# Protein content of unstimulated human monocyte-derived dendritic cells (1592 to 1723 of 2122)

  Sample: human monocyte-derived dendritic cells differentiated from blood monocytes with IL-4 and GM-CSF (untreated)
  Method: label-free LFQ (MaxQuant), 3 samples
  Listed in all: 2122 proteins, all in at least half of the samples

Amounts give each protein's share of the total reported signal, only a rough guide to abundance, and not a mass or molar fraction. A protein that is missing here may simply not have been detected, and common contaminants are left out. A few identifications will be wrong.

{"rank": 1592, "gene": "NPLOC4", "protein_name": "Nuclear protein localization protein 4 homolog", "share (ppm)": 28}
{"rank": 1593, "gene": "RANBP2/RGPD5/RGPD8/…", "protein_name": "E3 SUMO-protein ligase RanBP2", "share (ppm)": 28}
{"rank": 1594, "gene": "PPP6R3", "protein_name": "Serine/threonine-protein phosphatase 6 regulatory subunit 3", "share (ppm)": 28}
{"rank": 1595, "gene": "GAK", "protein_name": "Cyclin-G-associated kinase", "share (ppm)": 28}
{"rank": 1596, "gene": "CDC5L", "protein_name": "Cell division cycle 5-like protein", "share (ppm)": 28}
{"rank": 1597, "gene": "AAK1", "protein_name": "AP2-associated protein kinase 1", "share (ppm)": 28}
{"rank": 1598, "gene": "TNFAIP8L2", "protein_name": "Tumor necrosis factor alpha-induced protein 8-like protein 2", "share (ppm)": 28}
{"rank": 1599, "gene": "EPS15L1", "protein_name": "Epidermal growth factor receptor substrate 15-like 1", "share (ppm)": 28}
{"rank": 1600, "gene": "CRLF3", "protein_name": "Cytokine receptor-like factor 3", "share (ppm)": 28}
{"rank": 1601, "gene": "FAF2", "protein_name": "FAS-associated factor 2", "share (ppm)": 28}
{"rank": 1602, "gene": "PRRC2C", "protein_name": "Protein PRRC2C", "share (ppm)": 28}
{"rank": 1603, "gene": "SF3B6", "protein_name": "Splicing factor 3B subunit 6", "share (ppm)": 28}
{"rank": 1604, "gene": "ECI1", "protein_name": "Enoyl-CoA delta isomerase 1, mitochondrial", "share (ppm)": 28}
{"rank": 1605, "gene": "C1QB", "protein_name": "Complement C1q subcomponent subunit B", "share (ppm)": 28}
{"rank": 1606, "gene": "PAPSS1", "protein_name": "Bifunctional 3'-phosphoadenosine 5'-phosphosulfate synthase 1", "share (ppm)": 28}
{"rank": 1607, "gene": "ISOC2", "protein_name": "Isochorismatase domain-containing protein 2", "share (ppm)": 28}
{"rank": 1608, "gene": "ADD1", "protein_name": "Alpha-adducin", "share (ppm)": 28}
{"rank": 1609, "gene": "TSC22D4/TSC22D3/TSC22D1/…", "protein_name": "TSC22 domain family protein 4", "share (ppm)": 28}
{"rank": 1610, "gene": "DAD1", "protein_name": "Dolichyl-diphosphooligosaccharide--protein glycosyltransferase subunit DAD1", "share (ppm)": 28}
{"rank": 1611, "gene": "VTA1", "protein_name": "Vacuolar protein sorting-associated protein VTA1 homolog", "share (ppm)": 28}
{"rank": 1612, "gene": "CBR3", "protein_name": "Carbonyl reductase [NADPH] 3", "share (ppm)": 28}
{"rank": 1613, "gene": "TRIR", "protein_name": "Telomerase RNA component interacting RNase", "share (ppm)": 28}
{"rank": 1614, "gene": "CARS1", "protein_name": "Cysteine--tRNA ligase, cytoplasmic", "share (ppm)": 28}
{"rank": 1615, "gene": "SF3B5", "protein_name": "Splicing factor 3B subunit 5", "share (ppm)": 28}
{"rank": 1616, "gene": "RASSF2/RASSF4", "protein_name": "Ras association domain-containing protein 2", "share (ppm)": 27}
{"rank": 1617, "gene": "CCDC22", "protein_name": "Coiled-coil domain-containing protein 22", "share (ppm)": 27}
{"rank": 1618, "gene": "SMAP2", "protein_name": "Stromal membrane-associated protein 2", "share (ppm)": 27}
{"rank": 1619, "gene": "SFXN1", "protein_name": "Sideroflexin-1", "share (ppm)": 27}
{"rank": 1620, "gene": "YLPM1", "protein_name": "YLP motif-containing protein 1", "share (ppm)": 27}
{"rank": 1621, "gene": "ARHGEF7", "protein_name": "Rho guanine nucleotide exchange factor 7", "share (ppm)": 27}
{"rank": 1622, "gene": "DDAH2/DDAH1", "protein_name": "Putative hydrolase DDAH2", "share (ppm)": 27}
{"rank": 1623, "gene": "BTF3L4", "protein_name": "Transcription factor BTF3 homolog 4", "share (ppm)": 27}
{"rank": 1624, "gene": "PSIP1", "protein_name": "PC4 and SFRS1-interacting protein", "share (ppm)": 27}
{"rank": 1625, "gene": "RANGAP1", "protein_name": "Ran GTPase-activating protein 1", "share (ppm)": 27}
{"rank": 1626, "gene": "RPL21", "protein_name": "Large ribosomal subunit protein eL21", "share (ppm)": 27}
{"rank": 1627, "gene": "TKFC", "protein_name": "Triokinase/FMN cyclase", "share (ppm)": 27}
{"rank": 1628, "gene": "OSBPL8/OSBPL5", "protein_name": "Oxysterol-binding protein-related protein 8", "share (ppm)": 27}
{"rank": 1629, "gene": "VPS33A", "protein_name": "Vacuolar protein sorting-associated protein 33A", "share (ppm)": 27}
{"rank": 1630, "gene": "EDF1", "protein_name": "Endothelial differentiation-related factor 1", "share (ppm)": 27}
{"rank": 1631, "gene": "PABPN1/BCL2L2/PABPN1L", "protein_name": "Polyadenylate-binding protein 2", "share (ppm)": 27}
{"rank": 1632, "gene": "TPSAB1/TPSB2/TPSD1", "protein_name": "Tryptase alpha/beta-1", "share (ppm)": 27}
{"rank": 1633, "gene": "KPNA3", "protein_name": "Importin subunit alpha-4", "share (ppm)": 26}
{"rank": 1634, "gene": "AKT1/AKT3", "protein_name": "RAC-alpha serine/threonine-protein kinase", "share (ppm)": 26}
{"rank": 1635, "gene": "TMED2", "protein_name": "Transmembrane emp24 domain-containing protein 2", "share (ppm)": 26}
{"rank": 1636, "gene": "CTNND1", "protein_name": "Catenin delta-1", "share (ppm)": 26}
{"rank": 1637, "gene": "PRMT5", "protein_name": "Protein arginine N-methyltransferase 5", "share (ppm)": 26}
{"rank": 1638, "gene": "IRF2BP2/IRF2BPL", "protein_name": "Interferon regulatory factor 2-binding protein 2", "share (ppm)": 26}
{"rank": 1639, "gene": "RTN1", "protein_name": "Reticulon-1", "share (ppm)": 26}
{"rank": 1640, "gene": "FES", "protein_name": "Tyrosine-protein kinase Fes/Fps", "share (ppm)": 26}
{"rank": 1641, "gene": "HSD11B1", "protein_name": "11-beta-hydroxysteroid dehydrogenase 1", "share (ppm)": 26}
{"rank": 1642, "gene": "OCIAD1", "protein_name": "OCIA domain-containing protein 1", "share (ppm)": 26}
{"rank": 1643, "gene": "MTREX", "protein_name": "Exosome RNA helicase MTR4", "share (ppm)": 26}
{"rank": 1644, "gene": "DEF6/DNAI7", "protein_name": "Differentially expressed in FDCP 6 homolog", "share (ppm)": 26}
{"rank": 1645, "gene": "CUL3", "protein_name": "Cullin-3", "share (ppm)": 26}
{"rank": 1646, "gene": "RIN3", "protein_name": "Ras and Rab interactor 3", "share (ppm)": 26}
{"rank": 1647, "gene": "PNN", "protein_name": "Pinin", "share (ppm)": 26}
{"rank": 1648, "gene": "PPP2R5D", "protein_name": "Serine/threonine-protein phosphatase 2A 56 kDa regulatory subunit delta isoform", "share (ppm)": 26}
{"rank": 1649, "gene": "MAPRE2", "protein_name": "Microtubule-associated protein RP/EB family member 2", "share (ppm)": 26}
{"rank": 1650, "gene": "SUPT16H", "protein_name": "FACT complex subunit SPT16", "share (ppm)": 26}
{"rank": 1651, "gene": "FKBP8", "protein_name": "Peptidyl-prolyl cis-trans isomerase FKBP8", "share (ppm)": 26}
{"rank": 1652, "gene": "ATG7", "protein_name": "Ubiquitin-like modifier-activating enzyme ATG7", "share (ppm)": 26}
{"rank": 1653, "gene": "UBE2K", "protein_name": "Ubiquitin-conjugating enzyme E2 K", "share (ppm)": 26}
{"rank": 1654, "gene": "RER1", "protein_name": "Protein RER1", "share (ppm)": 26}
{"rank": 1655, "gene": "NDUFB10", "protein_name": "NADH dehydrogenase [ubiquinone] 1 beta subcomplex subunit 10", "share (ppm)": 25}
{"rank": 1656, "gene": "PI4KA/PI4KAP2/PI4KAP1", "protein_name": "Phosphatidylinositol 4-kinase alpha", "share (ppm)": 25}
{"rank": 1657, "gene": "RGS14", "protein_name": "Regulator of G-protein signaling 14", "share (ppm)": 25}
{"rank": 1658, "gene": "ATAD3A/ATAD3B/ATAD3C", "protein_name": "ATPase family AAA domain-containing protein 3A", "share (ppm)": 25}
{"rank": 1659, "gene": "NDUFB4", "protein_name": "NADH dehydrogenase [ubiquinone] 1 beta subcomplex subunit 4", "share (ppm)": 25}
{"rank": 1660, "gene": "CLPP", "protein_name": "ATP-dependent Clp protease proteolytic subunit, mitochondrial", "share (ppm)": 25}
{"rank": 1661, "gene": "CD84", "protein_name": "SLAM family member 5", "share (ppm)": 25}
{"rank": 1662, "gene": "CHMP4A", "protein_name": "Charged multivesicular body protein 4a", "share (ppm)": 25}
{"rank": 1663, "gene": "GOT1", "protein_name": "Aspartate aminotransferase, cytoplasmic", "share (ppm)": 25}
{"rank": 1664, "gene": "RBM4/RBM4B", "protein_name": "RNA-binding protein 4", "share (ppm)": 25}
{"rank": 1665, "gene": "THEMIS2", "protein_name": "Protein THEMIS2", "share (ppm)": 25}
{"rank": 1666, "gene": "SEC62", "protein_name": "Translocation protein SEC62", "share (ppm)": 25}
{"rank": 1667, "gene": "SLK", "protein_name": "STE20-like serine/threonine-protein kinase", "share (ppm)": 25}
{"rank": 1668, "gene": "BRCC3", "protein_name": "Lys-63-specific deubiquitinase BRCC36", "share (ppm)": 25}
{"rank": 1669, "gene": "SLC2A3/SLC2A14", "protein_name": "Solute carrier family 2, facilitated glucose transporter member 3", "share (ppm)": 25}
{"rank": 1670, "gene": "WDR37", "protein_name": "WD repeat-containing protein 37", "share (ppm)": 24}
{"rank": 1671, "gene": "BLMH", "protein_name": "Bleomycin hydrolase", "share (ppm)": 24}
{"rank": 1672, "gene": "CERS2", "protein_name": "Ceramide synthase 2", "share (ppm)": 24}
{"rank": 1673, "gene": "NCSTN", "protein_name": "Nicastrin", "share (ppm)": 24}
{"rank": 1674, "gene": "CIAPIN1", "protein_name": "Anamorsin", "share (ppm)": 24}
{"rank": 1675, "gene": "TIMM50", "protein_name": "Mitochondrial import inner membrane translocase subunit TIM50", "share (ppm)": 24}
{"rank": 1676, "gene": "SMARCE1", "protein_name": "SWI/SNF-related matrix-associated actin-dependent regulator of chromatin subfamily E member 1", "share (ppm)": 24}
{"rank": 1677, "gene": "SMARCA2", "protein_name": "SWI/SNF-related matrix-associated actin-dependent regulator of chromatin subfamily A member 2", "share (ppm)": 24}
{"rank": 1678, "gene": "SRSF5", "protein_name": "Serine/arginine-rich splicing factor 5", "share (ppm)": 24}
{"rank": 1679, "gene": "CD200R1", "protein_name": "Cell surface glycoprotein CD200 receptor 1", "share (ppm)": 24}
{"rank": 1680, "gene": "LGMN", "protein_name": "Legumain", "share (ppm)": 24}
{"rank": 1681, "gene": "GZMA", "protein_name": "Granzyme A", "share (ppm)": 24}
{"rank": 1682, "gene": "KIAA0930", "protein_name": "Uncharacterized protein KIAA0930", "share (ppm)": 24}
{"rank": 1683, "gene": "EML3", "protein_name": "Echinoderm microtubule-associated protein-like 3", "share (ppm)": 24}
{"rank": 1684, "gene": "AGK", "protein_name": "Acylglycerol kinase, mitochondrial", "share (ppm)": 24}
{"rank": 1685, "gene": "CKAP5", "protein_name": "Cytoskeleton-associated protein 5", "share (ppm)": 24}
{"rank": 1686, "gene": "ACTR1B", "protein_name": "Beta-centractin", "share (ppm)": 24}
{"rank": 1687, "gene": "UBE2Z", "protein_name": "Ubiquitin-conjugating enzyme E2 Z", "share (ppm)": 24}
{"rank": 1688, "gene": "TBC1D9B", "protein_name": "TBC1 domain family member 9B", "share (ppm)": 23}
{"rank": 1689, "gene": "SNX27", "protein_name": "Sorting nexin-27", "share (ppm)": 23}
{"rank": 1690, "gene": "PRKRA", "protein_name": "Interferon-inducible double-stranded RNA-dependent protein kinase activator A", "share (ppm)": 23}
{"rank": 1691, "gene": "TRAPPC8", "protein_name": "Trafficking protein particle complex subunit 8", "share (ppm)": 23}
{"rank": 1692, "gene": "GMPPB", "protein_name": "Mannose-1-phosphate guanylyltransferase catalytic subunit beta", "share (ppm)": 23}
{"rank": 1693, "gene": "ALOX5", "protein_name": "Polyunsaturated fatty acid 5-lipoxygenase", "share (ppm)": 23}
{"rank": 1694, "gene": "DOCK11", "protein_name": "Dedicator of cytokinesis protein 11", "share (ppm)": 23}
{"rank": 1695, "gene": "SIGLEC9", "protein_name": "Sialic acid-binding Ig-like lectin 9", "share (ppm)": 23}
{"rank": 1696, "gene": "GIT1", "protein_name": "ARF GTPase-activating protein GIT1", "share (ppm)": 23}
{"rank": 1697, "gene": "PIK3CD", "protein_name": "Phosphatidylinositol 4,5-bisphosphate 3-kinase catalytic subunit delta isoform", "share (ppm)": 23}
{"rank": 1698, "gene": "GNAS/GNAL", "protein_name": "Guanine nucleotide-binding protein G(s) subunit alpha isoforms XLas", "share (ppm)": 23}
{"rank": 1699, "gene": "PDCD5", "protein_name": "Programmed cell death protein 5", "share (ppm)": 23}
{"rank": 1700, "gene": "SRC/YES1/FRK/…", "protein_name": "Proto-oncogene tyrosine-protein kinase Src", "share (ppm)": 23}
{"rank": 1701, "gene": "ARMT1", "protein_name": "Damage-control phosphatase ARMT1", "share (ppm)": 23}
{"rank": 1702, "gene": "THUMPD1", "protein_name": "THUMP domain-containing protein 1", "share (ppm)": 23}
{"rank": 1703, "gene": "PTPN11", "protein_name": "Tyrosine-protein phosphatase non-receptor type 11", "share (ppm)": 23}
{"rank": 1704, "gene": "CREG1", "protein_name": "Protein CREG1", "share (ppm)": 23}
{"rank": 1705, "gene": "UBA7", "protein_name": "Ubiquitin-like modifier-activating enzyme 7", "share (ppm)": 23}
{"rank": 1706, "gene": "STING1", "protein_name": "Stimulator of interferon genes protein", "share (ppm)": 23}
{"rank": 1707, "gene": "DDX19A/DDX19B", "protein_name": "ATP-dependent RNA helicase DDX19A", "share (ppm)": 23}
{"rank": 1708, "gene": "PPP3R1", "protein_name": "Calcineurin subunit B type 1", "share (ppm)": 23}
{"rank": 1709, "gene": "SH3GL1/SH3GL2", "protein_name": "Endophilin-A2", "share (ppm)": 22}
{"rank": 1710, "gene": "MPST", "protein_name": "3-mercaptopyruvate sulfurtransferase", "share (ppm)": 22}
{"rank": 1711, "gene": "HINT2", "protein_name": "Adenosine 5'-monophosphoramidase HINT2", "share (ppm)": 22}
{"rank": 1712, "gene": "ETV6", "protein_name": "Transcription factor ETV6", "share (ppm)": 22}
{"rank": 1713, "gene": "PGAM5", "protein_name": "Serine/threonine-protein phosphatase PGAM5, mitochondrial", "share (ppm)": 22}
{"rank": 1714, "gene": "PITHD1", "protein_name": "PITH domain-containing protein 1", "share (ppm)": 22}
{"rank": 1715, "gene": "CRKL", "protein_name": "Crk-like protein", "share (ppm)": 22}
{"rank": 1716, "gene": "FTH1", "protein_name": "Ferritin heavy chain", "share (ppm)": 22}
{"rank": 1717, "gene": "RAB5B", "protein_name": "Ras-related protein Rab-5B", "share (ppm)": 22}
{"rank": 1718, "gene": "STXBP3", "protein_name": "Syntaxin-binding protein 3", "share (ppm)": 22}
{"rank": 1719, "gene": "CHMP5", "protein_name": "Charged multivesicular body protein 5", "share (ppm)": 22}
{"rank": 1720, "gene": "PTRH2", "protein_name": "Peptidyl-tRNA hydrolase 2, mitochondrial", "share (ppm)": 22}
{"rank": 1721, "gene": "NCLN", "protein_name": "BOS complex subunit NCLN", "share (ppm)": 22}
{"rank": 1722, "gene": "NDUFS8", "protein_name": "NADH dehydrogenase [ubiquinone] iron-sulfur protein 8, mitochondrial", "share (ppm)": 22}
{"rank": 1723, "gene": "SAMSN1/SASH1", "protein_name": "SAM domain-containing protein SAMSN-1", "share (ppm)": 22}